## Receptor interacting serine/threonine kinase 1 (RIPK1) in Gallus gallus [Q5F3U2]

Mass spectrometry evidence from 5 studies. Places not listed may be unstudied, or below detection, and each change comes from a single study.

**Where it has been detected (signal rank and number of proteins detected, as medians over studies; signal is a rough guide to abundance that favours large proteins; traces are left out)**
bursa of Fabricius (Gallus gallus with Reticuloendotheliosis virus)	rank 1800 of 5600 (1 study)
embryonic fibroblasts	rank 1200 of 2300 (1 study)
DT40 cells	rank 2400 of 5100 (2 studies, 2300 to 2500)
liver	rank 3500 of 5300 (1 study)